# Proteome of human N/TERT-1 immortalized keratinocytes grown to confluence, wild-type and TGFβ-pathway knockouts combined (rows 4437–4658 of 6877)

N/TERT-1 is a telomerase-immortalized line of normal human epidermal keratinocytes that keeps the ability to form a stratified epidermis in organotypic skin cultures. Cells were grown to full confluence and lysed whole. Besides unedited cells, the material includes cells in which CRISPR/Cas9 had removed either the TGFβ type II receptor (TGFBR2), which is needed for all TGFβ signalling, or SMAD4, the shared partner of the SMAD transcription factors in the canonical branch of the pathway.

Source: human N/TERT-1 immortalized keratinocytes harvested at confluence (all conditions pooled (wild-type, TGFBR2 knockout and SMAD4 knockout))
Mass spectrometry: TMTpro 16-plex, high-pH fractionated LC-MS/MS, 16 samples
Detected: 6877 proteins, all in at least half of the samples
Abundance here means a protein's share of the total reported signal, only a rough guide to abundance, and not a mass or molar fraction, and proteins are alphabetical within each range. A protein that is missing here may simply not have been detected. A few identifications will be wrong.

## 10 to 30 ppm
gene_name	protein_id	name
ANXA6	P08133	Annexin A6
ARL2	P36404	ADP-ribosylation factor-like protein 2
ARLN	Q8WVX3	Sarcoplasmic/endoplasmic reticulum calcium ATPase regulator ARLN
BCCIP	Q9P287	BRCA2 and CDKN1A-interacting protein
CALML5	Q9NZT1	Calmodulin-like protein 5
CBX4	O00257	E3 SUMO-protein ligase CBX4
CCDC167	Q9P0B6	Coiled-coil domain-containing protein 167
CCDC88C	Q9P219	Protein Daple
CDC42EP1	Q00587	Cdc42 effector protein 1
CHSY1	Q86X52	Chondroitin sulfate synthase 1
CLASRP	Q8N2M8	CLK4-associating serine/arginine rich protein
CLP1	Q92989	Polyribonucleotide 5'-hydroxyl-kinase Clp1
COX19	Q49B96	Cytochrome c oxidase assembly protein COX19
CRNN	Q9UBG3	Cornulin
CSPG4	Q6UVK1	Chondroitin sulfate proteoglycan 4
CSRP1	P21291	Cysteine and glycine-rich protein 1
CYP4F12	Q9HCS2	Cytochrome P450 4F12
DDT	P30046	D-dopachrome decarboxylase
DENR	O43583	Density-regulated protein
FAM114A1	Q8IWE2	Protein NOXP20
FLRT2	O43155	Leucine-rich repeat transmembrane protein FLRT2
GPRIN1	Q7Z2K8	G protein-regulated inducer of neurite outgrowth 1
GTPBP3	Q969Y2	5-taurinomethyluridine-[tRNA] synthase subunit GTPB3, mitochondrial
HINT3	Q9NQE9	Adenosine 5'-monophosphoramidase HINT3
HMG20B	Q9P0W2	SWI/SNF-related matrix-associated actin-dependent regulator of chromatin subfamily E member 1-related
HPRT1	P00492	Hypoxanthine-guanine phosphoribosyltransferase
IFFO2	Q5TF58	Intermediate filament family orphan 2
ING2	Q9H160	Inhibitor of growth protein 2
ING5	Q8WYH8	Inhibitor of growth protein 5
INIP	Q9NRY2	SOSS complex subunit C
JTB	O76095	Protein JTB
KCTD10	Q9H3F6	BTB/POZ domain-containing adapter for CUL3-mediated RhoA degradation protein 3
KRT23	Q9C075	Keratin, type I cytoskeletal 23
LARGE2	Q8N3Y3	Xylosyl- and glucuronyltransferase LARGE2
LCP1	P13796	Plastin-2
MAPK8IP3	Q9UPT6	C-Jun-amino-terminal kinase-interacting protein 3
MED10	Q9BTT4	Mediator of RNA polymerase II transcription subunit 10
MED13	Q9UHV7	Mediator of RNA polymerase II transcription subunit 13
MFSD5	Q6N075	Molybdate-anion transporter
MIGA1	Q8NAN2	Mitoguardin 1
MRM2	Q9UI43	rRNA methyltransferase 2, mitochondrial
MTAP	Q13126	S-methyl-5'-thioadenosine phosphorylase
NCAPG	Q9BPX3	Condensin complex subunit 3
NEDD8	Q15843	Ubiquitin-like protein NEDD8
NFIA	Q12857	Nuclear factor 1 A-type
NRDE2	Q9H7Z3	Nuclear exosome regulator NRDE2
OGA	O60502	Protein O-GlcNAcase
OLFML2A	Q68BL7	Olfactomedin-like protein 2A
ORC2	Q13416	Origin recognition complex subunit 2
OSBPL1A	Q9BXW6	Oxysterol-binding protein-related protein 1
PCDHGB5	Q9Y5G0	Protocadherin gamma-B5
PCNX3	Q9H6A9	Pecanex-like protein 3
PDE6D	O43924	Retinal rod rhodopsin-sensitive cGMP 3',5'-cyclic phosphodiesterase subunit delta
PDPK1	O15530	3-phosphoinositide-dependent protein kinase 1
PHF20L1	A8MW92	PHD finger protein 20-like protein 1
PIK3R4	Q99570	Phosphoinositide 3-kinase regulatory subunit 4
PKMYT1	Q99640	Membrane-associated tyrosine- and threonine-specific cdc2-inhibitory kinase
PLEKHF2	Q9H8W4	Pleckstrin homology domain-containing family F member 2
PLK1	P53350	Serine/threonine-protein kinase PLK1
POP4	O95707	Ribonuclease P protein subunit p29
PPP2R5D	Q14738	Serine/threonine-protein phosphatase 2A 56 kDa regulatory subunit delta isoform
PRDM10	Q9NQV6	PR domain zinc finger protein 10
PSMB10	P40306	Proteasome subunit beta type-10
PTPN9	P43378	Tyrosine-protein phosphatase non-receptor type 9
PTTG1IP	P53801	Pituitary tumor-transforming gene 1 protein-interacting protein
RABGAP1	Q9Y3P9	Rab GTPase-activating protein 1
RANBP10	Q6VN20	Ran-binding protein 10
RBSN	Q9H1K0	Rabenosyn-5
RHBDF1	Q96CC6	Inactive rhomboid protein 1
RRM1	P23921	Ribonucleoside-diphosphate reductase large subunit
SAMD1	Q6SPF0	Sterile alpha motif domain-containing protein 1
SCAMP4	Q969E2	Secretory carrier-associated membrane protein 4
SCAP	Q12770	Sterol regulatory element-binding protein cleavage-activating protein
SERINC5	Q86VE9	Serine incorporator 5
SH3BP1	Q9Y3L3	SH3 domain-binding protein 1
SIPA1	Q96FS4	Signal-induced proliferation-associated protein 1
SLC25A16	P16260	Solute carrier family 25 member 16
SLC27A2	O14975	Long-chain fatty acid transport protein 2
SLC43A3	Q8NBI5	Equilibrative nucleobase transporter 1
SLC66A3	Q8N755	Solute carrier family 66 member 3
SLC67A1	Q96BI1	Solute carrier family 67 member A1
STAU2	Q9NUL3	Double-stranded RNA-binding protein Staufen homolog 2
STEEP1	Q9H5V9	STING ER exit protein
TCAF2	A6NFQ2	TRPM8 channel-associated factor 2
TMEM63A	O94886	Mechanosensitive cation channel TMEM63A
TPM2	P07951	Tropomyosin beta chain
TRIP10	Q15642	Cdc42-interacting protein 4
TUBB3	Q13509	Tubulin beta-3 chain
UAP1	Q16222	UDP-N-acetylhexosamine pyrophosphorylase
USP20	Q9Y2K6	Ubiquitin carboxyl-terminal hydrolase 20
VEZF1	Q14119	Vascular endothelial zinc finger 1
VPS51	Q9UID3	Vacuolar protein sorting-associated protein 51 homolog
ZBTB7A	O95365	Zinc finger and BTB domain-containing protein 7A
ZBTB7B	O15156	Zinc finger and BTB domain-containing protein 7B
ZNF106	Q9H2Y7	Zinc finger protein 106
ZNF24	P17028	Zinc finger protein 24
ZNF644	Q9H582	Zinc finger protein 644

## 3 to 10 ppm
gene_name	protein_id	protein
AGR2	O95994	Anterior gradient protein 2 homolog
ALG13	Q9NP73	UDP-N-acetylglucosamine transferase subunit ALG13
ARHGAP8	P85298	Rho GTPase-activating protein 8
ARV1	Q9H2C2	Protein ARV1
ASS1	P00966	Argininosuccinate synthase
B3GALT6	Q96L58	Beta-1,3-galactosyltransferase 6
BMAL1	O00327	Basic helix-loop-helix ARNT-like protein 1
C1QTNF6	Q9BXI9	Complement C1q tumor necrosis factor-related protein 6
C2CD2	Q9Y426	C2 domain-containing protein 2
CARD19	Q96LW7	Caspase recruitment domain-containing protein 19
CCNT2	O60583	Cyclin-T2
CD40	P25942	Tumor necrosis factor receptor superfamily member 5
CD99L2	Q8TCZ2	CD99 antigen-like protein 2
CDC42BPA	Q5VT25	Serine/threonine-protein kinase MRCK alpha
CDV3	Q9UKY7	Protein CDV3 homolog
CEP250	Q9BV73	Centrosome-associated protein CEP250
CERT1	Q9Y5P4	Ceramide transfer protein
CHMP1A	Q9HD42	Charged multivesicular body protein 1a
CHORDC1	Q9UHD1	Cysteine and histidine-rich domain-containing protein 1
CIT	O14578	Citron Rho-interacting kinase
CIZ1	Q9ULV3	Cip1-interacting zinc finger protein
CLIP1	P30622	CAP-Gly domain-containing linker protein 1
CNOT9	Q92600	CCR4-NOT transcription complex subunit 9
COA4	Q9NYJ1	Cytochrome c oxidase assembly factor 4 homolog, mitochondrial
COL4A1	P02462	Collagen alpha-1(IV) chain
CSNK1G3	Q9Y6M4	Casein kinase I isoform gamma-3
DGCR8	Q8WYQ5	Microprocessor complex subunit DGCR8
DHX57	Q6P158	Putative ATP-dependent RNA helicase DHX57
DPP3	Q9NY33	Dipeptidyl peptidase 3
DSN1	Q9H410	Kinetochore-associated protein DSN1 homolog
EML4	Q9HC35	Echinoderm microtubule-associated protein-like 4
ENG	P17813	Endoglin
FAF1	Q9UNN5	FAS-associated factor 1
FAM3A	P98173	Protein FAM3A
FAM83A	Q86UY5	Protein FAM83A
FMNL3	Q8IVF7	Formin-like protein 3
GAPVD1	Q14C86	GTPase-activating protein and VPS9 domain-containing protein 1
GBP1	P32455	Guanylate-binding protein 1
GDPD1	Q8N9F7	Lysophospholipase D GDPD1
GLOD4	Q9HC38	Glyoxalase domain-containing protein 4
GTF2H3	Q13889	General transcription factor IIH subunit 3
HECTD1	Q9ULT8	E3 ubiquitin-protein ligase HECTD1
HERPUD1	Q15011	Homocysteine-responsive endoplasmic reticulum-resident ubiquitin-like domain member 1 protein
HIF1AN	Q9NWT6	Hypoxia-inducible factor 1-alpha inhibitor
IFIT5	Q13325	Interferon-induced protein with tetratricopeptide repeats 5
IGFBP6	P24592	Insulin-like growth factor-binding protein 6
INCENP	Q9NQS7	Inner centromere protein
ING3	Q9NXR8	Inhibitor of growth protein 3
IP6K1	Q92551	Inositol hexakisphosphate kinase 1
KANK1	Q14678	KN motif and ankyrin repeat domain-containing protein 1
KIF13B	Q9NQT8	Kinesin-like protein KIF13B
KIF20A	O95235	Kinesin-like protein KIF20A
KLF5	Q13887	Krueppel-like factor 5
KLHL7	Q8IXQ5	Kelch-like protein 7
L1RE1	Q9UN81	LINE-1 retrotransposable element ORF1 protein
LMTK2	Q8IWU2	Serine/threonine-protein kinase LMTK2
MAGI1	Q96QZ7	Membrane-associated guanylate kinase, WW and PDZ domain-containing protein 1
MAP7	Q14244	Ensconsin
MCMBP	Q9BTE3	Mini-chromosome maintenance complex-binding protein
MED13L	Q71F56	Mediator of RNA polymerase II transcription subunit 13-like
MED7	O43513	Mediator of RNA polymerase II transcription subunit 7
MFSD8	Q8NHS3	Major facilitator superfamily domain-containing protein 8
MON1B	Q7L1V2	Vacuolar fusion protein MON1 homolog B
MPG	P29372	DNA-3-methyladenine glycosylase
MT2A	P02795	Metallothionein-2
NCAPG2	Q86XI2	Condensin-2 complex subunit G2
NCBP2AS2	Q69YL0	Protein NCBP2AS2
NECAP2	Q9NVZ3	Adaptin ear-binding coat-associated protein 2
NR2C2	P49116	Nuclear receptor subfamily 2 group C member 2
NRDC	O43847	Nardilysin
NUCKS1	Q9H1E3	Nuclear ubiquitous casein and cyclin-dependent kinase substrate 1
NUDT6	P53370	Nucleoside diphosphate-linked moiety X motif 6
OFD1	O75665	Centriole and centriolar satellite protein OFD1
OGFR	Q9NZT2	Opioid growth factor receptor
ORC4	O43929	Origin recognition complex subunit 4
OSBPL10	Q9BXB5	Oxysterol-binding protein-related protein 10
OSMR	Q99650	Oncostatin-M-specific receptor subunit beta
PAIP1	Q9H074	Polyadenylate-binding protein-interacting protein 1
PAPOLG	Q9BWT3	Poly(A) polymerase gamma
PEDS1	A5PLL7	Plasmanylethanolamine desaturase 1
PFDN6	O15212	Prefoldin subunit 6
PHC3	Q8NDX5	Polyhomeotic-like protein 3
PHF21A	Q96BD5	PHD finger protein 21A
PIGN	O95427	GPI ethanolamine phosphate transferase 1
PITPNM3	Q9BZ71	Membrane-associated phosphatidylinositol transfer protein 3
PRDM2	Q13029	PR domain zinc finger protein 2
PTHLH	P12272	Parathyroid hormone-related protein
PXN	P49023	Paxillin
RABGAP1L	B7ZAP0	Rab GTPase-activating protein 1-like, isoform 10
RBM33	Q96EV2	RNA-binding protein 33
RIOX1	Q9H6W3	Ribosomal oxygenase 1
RNASEH1	O60930	Ribonuclease H1
RPS6KA4	O75676	Ribosomal protein S6 kinase alpha-4
RXRA	P19793	Retinoic acid receptor RXR-alpha
SCYL2	Q6P3W7	SCY1-like protein 2
SHFL	Q9NUL5	Shiftless antiviral inhibitor of ribosomal frameshifting protein
SIN3B	O75182	Paired amphipathic helix protein Sin3b
SLC25A25	Q6KCM7	Mitochondrial adenyl nucleotide antiporter SLC25A25
SLC35A1	P78382	CMP-sialic acid transporter
SLC38A9	Q8NBW4	Neutral amino acid transporter 9
SLITRK6	Q9H5Y7	SLIT and NTRK-like protein 6
SNX14	Q9Y5W7	Sorting nexin-14
SORBS3	O60504	Vinexin
TAX1BP1	Q86VP1	Tax1-binding protein 1
TBC1D9B	Q66K14	TBC1 domain family member 9B
TCAF1	Q9Y4C2	TRPM8 channel-associated factor 1
TMEM104	Q8NE00	Transmembrane protein 104
TMEM59	Q9BXS4	Transmembrane protein 59
TMEM68	Q96MH6	DGAT1/2-independent enzyme synthesizing storage lipids
TMEM9	Q9P0T7	Proton-transporting V-type ATPase complex assembly regulator TMEM9
TNFRSF10A	O00220	Tumor necrosis factor receptor superfamily member 10A
TNFRSF12A	Q9NP84	Tumor necrosis factor receptor superfamily member 12A
TRIM24	O15164	Transcription intermediary factor 1-alpha
TRIP13	Q15645	Pachytene checkpoint protein 2 homolog
TRMU	O75648	Mitochondrial tRNA-specific 2-thiouridylase 1
TSSC4	Q9Y5U2	U5 small nuclear ribonucleoprotein TSSC4
UBA52	P62987	Ubiquitin-ribosomal protein eL40 fusion protein
UBAP2	Q5T6F2	Ubiquitin-associated protein 2
UBE4B	O95155	Ubiquitin conjugation factor E4 B
VPS25	Q9BRG1	Vacuolar protein-sorting-associated protein 25
WAC	Q9BTA9	WW domain-containing adapter protein with coiled-coil
ZMYM1	Q5SVZ6	Zinc finger MYM-type protein 1
ZNF362	Q5T0B9	Zinc finger protein 362
ZNF451	Q9Y4E5	E3 SUMO-protein ligase ZNF451
ZNFX1	Q9P2E3	NFX1-type zinc finger-containing protein 1